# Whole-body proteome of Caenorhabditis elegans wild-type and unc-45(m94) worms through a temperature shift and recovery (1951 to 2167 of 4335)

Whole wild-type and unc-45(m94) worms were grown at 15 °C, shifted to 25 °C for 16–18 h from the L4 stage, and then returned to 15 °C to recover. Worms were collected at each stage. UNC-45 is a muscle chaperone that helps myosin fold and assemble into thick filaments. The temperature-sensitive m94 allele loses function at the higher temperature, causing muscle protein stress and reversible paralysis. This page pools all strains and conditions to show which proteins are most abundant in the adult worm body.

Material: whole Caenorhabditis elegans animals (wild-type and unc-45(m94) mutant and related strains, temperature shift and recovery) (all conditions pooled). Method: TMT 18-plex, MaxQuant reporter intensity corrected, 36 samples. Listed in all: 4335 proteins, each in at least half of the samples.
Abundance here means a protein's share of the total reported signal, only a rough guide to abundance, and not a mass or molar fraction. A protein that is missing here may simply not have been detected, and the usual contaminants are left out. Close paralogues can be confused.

rank,symbol,description,share (ppm),found_in
1951,CELE_F43B10.1,EF-hand domain-containing protein,68,36/36
1952,snx-3,Sorting nexin-3,68,36/36
1953,fars-2,phenylalanine--tRNA ligase,67,36/36
1954,mtx-2,Metaxin-2 homolog,67,36/36
1955,col-159,Nematode cuticle collagen N-terminal domain-containing protein,67,36/36
1956,CELE_F07A11.5,Ribokinase,67,36/36
1957,F42H10.6,Putative esterase F42H10.6,67,36/36
1958,CELE_F27C1.6,Small-subunit processome,67,36/36
1959,ntl-11,CCR4-NOT transcription complex subunit 11,67,36/36
1960,CELE_Y45G5AL.1,Late endosomal/lysosomal adaptor and MAPK and MTOR activator 1,67,36/36
1961,C08B6.8,Probable oligoribonuclease,67,36/36
1962,dab-1,PID domain-containing protein,67,36/36
1963,CELE_ZC443.1,NADP-dependent oxidoreductase domain-containing protein,67,36/36
1964,pgp-1,Multidrug resistance protein pgp-1,67,36/36
1965,cfim-2,RRM domain-containing protein,67,36/36
1966,rpb-10,"DNA-directed RNA polymerases I, II, and III subunit RPABC5",66,36/36
1967,hum-4,Myosin motor domain-containing protein,66,36/36
1968,hmgs-1,Hydroxymethylglutaryl-CoA synthase,66,36/36
1969,lmd-3,Oxidation resistance protein 1,66,36/36
1970,ppat-1,Amidophosphoribosyltransferase,66,36/36
1971,spp-8,Saposin B-type domain-containing protein,66,36/36
1972,apa-2,AP-2 complex subunit alpha,66,36/36
1973,arx-6,Probable actin-related protein 2/3 complex subunit 4,66,36/36
1974,CELE_Y54E5A.5,Polysaccharide biosynthesis domain-containing protein,66,36/36
1975,pph-4.1,Serine/threonine-protein phosphatase 4 catalytic subunit 1,66,36/36
1976,lys-6,LYSozyme,66,36/36
1977,sao-1,Suppressor of aph-1,65,36/36
1978,ctg-2,CRAL-TRIO domain-containing protein,65,36/36
1979,akt-1,Serine/threonine-protein kinase akt-1,65,36/36
1980,gana-1,Alpha-galactosidase,65,36/36
1981,egl-27,Egg-laying defective protein 27,65,36/36
1982,eif-2Bgamma,Translation initiation factor eIF2B subunit gamma,65,36/36
1983,pcyt-2.1,ethanolamine-phosphate cytidylyltransferase,65,36/36
1984,mrps-12,Small ribosomal subunit protein uS12m,65,36/36
1985,valv-1,Cysteine-rich protein 1,65,36/36
1986,H2KZL1,Galectin,65,36/36
1987,mrpl-45,Large ribosomal subunit protein mL45,65,36/36
1988,Y45F10C.4,UPF0375 protein Y45F10C.4,65,36/36
1989,CELE_Y38A10A.7,N-alpha-acetyltransferase 40,65,36/36
1990,ipla-1,Intracellular phospholipase A1,64,36/36
1991,CELE_F20D1.3,Protein Skeletor,64,36/36
1992,lin-33,Ras-associating domain-containing protein,64,36/36
1993,ehbp-1,EH domain-binding protein 1,64,36/36
1994,xnp-1,Transcriptional regulator ATRX homolog,64,36/36
1995,mrps-14,Small ribosomal subunit protein uS14m,64,36/36
1996,CELE_F46C5.9,WD_REPEATS_REGION domain-containing protein,64,36/36
1997,rpoa-49,"RNA polymerase I associated factor, A49-like protein",64,36/36
1998,dhp-1,Dihydropyrimidinase 1,64,36/36
1999,exos-4.2,Exoribonuclease phosphorolytic domain-containing protein,64,36/36
2000,endu-2,EndoU domain-containing protein,64,36/36
2001,natc-3,Sm domain-containing protein,64,36/36
2002,C04H5.1,Multifunctional methyltransferase subunit TRM112-like protein,64,36/36
2003,CELE_F13H8.2,Small-subunit processome Utp12 domain-containing protein,64,36/36
2004,unc-61,Septin,64,36/36
2005,him-3,HORMA domain-containing protein,64,36/36
2006,art-1,Probable very-long-chain enoyl-CoA reductase art-1,64,36/36
2007,ZK512.7,Uncharacterized protein ZK512.7,64,36/36
2008,czw-1,Centromere/kinetochore protein zw10 homolog,64,36/36
2009,let-2,Collagen alpha-2(IV) chain,64,36/36
2010,CELE_Y94H6A.12,peptidyl-tRNA hydrolase,64,36/36
2011,dhs-3,Protein dhs-3,64,36/36
2012,unc-23,BAG domain-containing protein,64,36/36
2013,nol-16,Nucleolar protein 16,63,36/36
2014,CELE_F26F12.3,IBR domain-containing protein,63,24/36
2015,rnp-4,RNA-binding protein rnp-4,63,36/36
2016,F37F2.2,Probable signal recognition particle 19 kDa protein,63,36/36
2017,CELE_K08F4.3,Translocon-associated protein subunit beta,63,36/36
2018,rpb-12,"DNA-directed RNA polymerases I, II, and III subunit RPABC4",63,36/36
2019,CELE_T04G9.4,L-aminoadipate-semialdehyde dehydrogenase-phosphopantetheinyl transferase,63,36/36
2020,y62h9a.4,DUF4362 domain-containing protein,63,36/36
2021,ned-8,Ubiquitin-like protein NEDD8,63,36/36
2022,CELE_T01D3.6,IgGFc-binding protein-like,63,36/36
2023,dcaf-13,DDB1- and CUL4-associated factor 13,63,36/36
2024,kola-5,EGF-like domain-containing protein,63,36/36
2025,csn-3,COP9 signalosome complex subunit 3,63,36/36
2026,gln-5,glutamine synthetase,63,36/36
2027,CELE_W01B11.6,Thioredoxin domain-containing protein,63,36/36
2028,ostd-1,Dolichyl-diphosphooligosaccharide--protein glycosyltransferase subunit 2,62,36/36
2029,CELE_K07F5.14,NUC153 domain-containing protein,62,36/36
2030,col-140,Nematode cuticle collagen N-terminal domain-containing protein,62,36/36
2031,nuaf-3,NADH dehydrogenase [ubiquinone] 1 alpha subcomplex assembly factor 3,62,36/36
2032,atln-1,GB1/RHD3-type G domain-containing protein,62,36/36
2033,sec-16a.2,Protein transport protein sec16,62,36/36
2034,CELE_F09E5.7,PI31_Prot_N domain-containing protein,62,36/36
2035,CELE_R186.8,"39S ribosomal protein L33, mitochondrial",62,36/36
2036,mrpl-1,"39S ribosomal protein L1, mitochondrial",62,36/36
2037,elb-1,RNA polymerase II transcription factor SIII p18 subunit,62,36/36
2038,trx-2,Probable thioredoxin-2,62,36/36
2039,eea-1,FYVE-type domain-containing protein,62,36/36
2040,cyn-13,Peptidyl-prolyl cis-trans isomerase E,62,36/36
2041,ctsa-3.1,Serine carboxypeptidase ctsa-3.1,61,36/36
2042,hoe-1,Zinc phosphodiesterase ELAC protein 2 homolog,61,36/36
2043,B0205.13,NADH dehydrogenase [ubiquinone] 1 alpha subcomplex subunit 1,61,36/36
2044,CELE_Y47G6A.14,RING-type domain-containing protein,61,36/36
2045,mrps-18a,"28S ribosomal protein S18a, mitochondrial",61,36/36
2046,ndub-8,"NADH dehydrogenase [ubiquinone] 1 beta subcomplex subunit 8, mitochondrial",61,36/36
2047,flad-1,Probable FAD synthase,61,36/36
2048,ptpn-22,Protein-tyrosine-phosphatase,61,36/36
2049,otub-3,OTU domain-containing protein,61,36/36
2050,mrpl-30,"39S ribosomal protein L30, mitochondrial",61,36/36
2051,rsd-2,RSD-2 domain-containing protein,61,36/36
2052,mec-7,Tubulin beta-1 chain,60,36/36
2053,cpf-1,Cleavage stimulation factor 50 kDa subunit,60,36/36
2054,tfbm-1,"Dimethyladenosine transferase 1, mitochondrial",60,36/36
2055,mup-4,Transmembrane matrix receptor MUP-4,60,36/36
2056,zwl-1,Protein zwilch homolog,60,36/36
2057,ttr-59,Transthyretin-like family protein,60,36/36
2058,cyn-11,Peptidyl-prolyl cis-trans isomerase 11,60,36/36
2059,mrps-11,Ribosomal protein S11,60,36/36
2060,CELE_Y41D4B.11,DUF1014-domain-containing protein,60,24/36
2061,CELE_K05C4.5,WD_REPEATS_REGION domain-containing protein,60,36/36
2062,sfxn-1.5,Sideroflexin,60,36/36
2063,let-268,Multifunctional procollagen lysine hydroxylase and glycosyltransferase,60,36/36
2064,ufd-2,Ubiquitin conjugation factor E4 ufd-2,60,36/36
2065,lbp-8,Fatty acid-binding protein homolog 8,60,36/36
2066,bigr-1,HAD family phosphatase,60,36/36
2067,ptp-2,Tyrosine-protein phosphatase non-receptor type ptp-2,60,36/36
2068,dpy-11,Thioredoxin-related transmembrane protein 1,59,36/36
2069,metl-6,tRNA N(3)-methylcytidine methyltransferase,59,36/36
2070,mrps-28,"Mitochondrial Ribosomal Protein, Small",59,36/36
2071,mca-2,Calcium-transporting ATPase,59,36/36
2072,ttc-36,Tetratricopeptide repeat protein 36,59,36/36
2073,B0379.1,Uncharacterized protein,59,36/36
2074,unc-73,CRAL-TRIO domain-containing protein,59,36/36
2075,puf-9,PUM-HD domain-containing protein,59,36/36
2076,ZC262.2,Uncharacterized protein ZC262.2,59,36/36
2077,bbln-1,Bublin coiled-coil protein,59,36/36
2078,C05D9.3,Uncharacterized integrin beta-like protein C05D9.3,59,36/36
2079,CELE_ZC373.2,Secreted protein,59,36/36
2080,CELE_ZK813.3,FIP (Fungus-Induced Protein) Related,59,36/36
2081,ZK1236.5,Uncharacterized protein ZK1236.5,59,36/36
2082,ssp-16,Sperm-specific class P protein 16,59,36/36
2083,cpg-2,Chondroitin proteoglycan-2,59,36/36
2084,tni-4,Troponin I 4,59,36/36
2085,CELE_Y47G6A.18,Golgi phosphoprotein 3 homolog sauron,59,36/36
2086,CELE_F10A3.17,DUF38 domain-containing protein,58,36/36
2087,3E324,WD repeat-containing protein 55,58,36/36
2088,CELE_F17A9.5,NADH:flavin oxidoreductase/NADH oxidase N-terminal domain-containing protein,58,36/36
2089,prp-31,U4/U6 small nuclear ribonucleoprotein Prp31,58,36/36
2090,teg-1,GYF domain-containing protein,58,36/36
2091,gls-1,Germline survival defective-1,58,36/36
2092,clec-41,Cubilin,58,36/36
2093,Y45F10C.2,UPF0375 protein Y45F10C.2,58,36/36
2094,agl-1,Glycogen debranching enzyme,58,36/36
2095,ndx-7,Putative nudix hydrolase 7,58,36/36
2096,syf-1,Pre-mRNA-splicing factor SYF1,58,36/36
2097,C25H3.3,Acyl-coenzyme A thioesterase 13,58,36/36
2098,pinn-4,Peptidyl-prolyl cis-trans isomerase,58,36/36
2099,acdh-13,"Acyl-CoA dehydrogenase family member 9, mitochondrial",58,36/36
2100,CELE_T16G1.9,EIF3k,58,36/36
2101,K02F3.2,Probable calcium-binding mitochondrial carrier K02F3.2,57,36/36
2102,dhs-24,Retinol dehydrogenase 13,57,36/36
2103,B0513.4,Transposase,57,36/36
2104,adr-2,Double-stranded RNA-specific adenosine deaminase adr-2,57,36/36
2105,CELE_F55A12.5,Telomere_reg-2 domain-containing protein,57,36/36
2106,lpd-9,LiPid Depleted,57,36/36
2107,nxf-1,Nuclear RNA export factor 1,57,36/36
2108,CELE_Y38E10A.24,Complex I-B12,57,36/36
2109,F46B6.12,UPF0587 protein F46B6.12,57,36/36
2110,CELE_F35A5.8,BAR domain-containing protein,57,36/36
2111,coq-3,"Ubiquinone biosynthesis O-methyltransferase, mitochondrial",57,36/36
2112,hcp-2,HoloCentric chromosome binding Protein,57,36/36
2113,CELE_Y82E9BR.18,Nuclear export mediator factor NEMF,57,36/36
2114,nsph-3.2,Nematode Specific Peptide family,56,36/36
2115,dnj-25,Auxilin,56,36/36
2116,vps-35,Vacuolar protein sorting-associated protein 35,56,36/36
2117,nit-1,CN hydrolase domain-containing protein,56,36/36
2118,CELE_Y65B4A.8,Cytidyltransferase-like domain-containing protein,56,36/36
2119,aly-2,Chromatin target of PRMT1 protein C-terminal domain-containing protein,56,36/36
2120,F55F8.3,Periodic tryptophan protein 2 homolog,56,36/36
2121,C01G10.7,"Citramalyl-CoA lyase, mitochondrial",56,36/36
2122,CELE_Y54G11A.9,FeS cluster biogenesis domain-containing protein,56,36/36
2123,vps-37,VPS37 C-terminal domain-containing protein,56,36/36
2124,pgam-5,"Serine/threonine-protein phosphatase Pgam5, mitochondrial",56,36/36
2125,C18B2.4,GRAM domain-containing protein,55,36/36
2126,ced-5,CED-5,55,36/36
2127,elpc-1,Elongator complex protein 1,55,36/36
2128,sos-1,Son of sevenless homolog,55,36/36
2129,C32D5.8,protein-disulfide reductase,55,36/36
2130,hmg-1.2,High mobility group protein 1.2,55,36/36
2131,dro-1,Protein Dr1,55,36/36
2132,cdd-1,Cytidine deaminase,55,36/36
2133,coa-7,Cytochrome c oxidase assembly factor 7 homolog,55,36/36
2134,bca-1,Beta carbonic anhydrase 1,55,36/36
2135,CELE_ZK84.1,Flocculation protein FLO11,55,36/36
2136,F12F6.7,Probable DNA polymerase delta small subunit,55,36/36
2137,ubr-5,E3 ubiquitin-protein ligase UBR5,55,36/36
2138,spp-14,Saposin B-type domain-containing protein,54,36/36
2139,phyh-1,phytanoyl-CoA dioxygenase,54,36/36
2140,mex-5,Zinc finger protein mex-5,54,36/36
2141,vps-24,Charged multivesicular body protein 3,54,36/36
2142,pycr-4,Putative pyrroline-5-carboxylate reductase 4,54,36/36
2143,syp-1,Synaptonemal complex protein SYP-1,54,36/36
2144,spp-17,Saposin B-type domain-containing protein,54,36/36
2145,ran-5,RanBD1 domain-containing protein,54,36/36
2146,CELE_F38B6.4,Trifunctional purine biosynthetic protein adenosine-3,54,36/36
2147,swsn-4,SWI/SNF chromatin remodeling complex core catalytic subunit swsn-4,54,36/36
2148,let-60,Ras protein let-60,54,36/36
2149,ctnb-1,Beta-catenin-like protein 1 N-terminal domain-containing protein,54,36/36
2150,dcs-1,m7GpppX diphosphatase,54,36/36
2151,CELE_W05B5.1,Uncharacterized protein,54,36/36
2152,hpo-31,"CCA tRNA nucleotidyltransferase 1, mitochondrial",54,36/36
2153,mrpl-46,Large ribosomal subunit protein mL46,54,36/36
2154,spi-4,TIL domain-containing protein,54,36/36
2155,cox-17,Cytochrome c oxidase copper chaperone,54,36/36
2156,CELE_Y10G11A.1,5-nucleotidase,53,36/36
2157,T23G5.2,CRAL-TRIO domain-containing protein T23G5.2,53,36/36
2158,CELE_W03F8.4,EKC/KEOPS complex subunit TPRKB,53,36/36
2159,mac-1,Protein mac-1,53,36/36
2160,blos-2,Biogenesis of lysosome-related organelles complex 1 subunit 2,53,36/36
2161,col-73,Nematode cuticle collagen N-terminal domain-containing protein,53,36/36
2162,nep-1,Neprilysin-1,53,36/36
2163,dap-1,Mammalian cell Death Associated Protein related,53,36/36
2164,spig-9,Minor capsid protein,53,36/36
2165,rab-3,Ras-related protein Rab-3,53,36/36
2166,dnj-20,DnaJ homolog dnj-20,53,36/36
2167,CELE_R07E5.15,Major sperm protein,53,24/36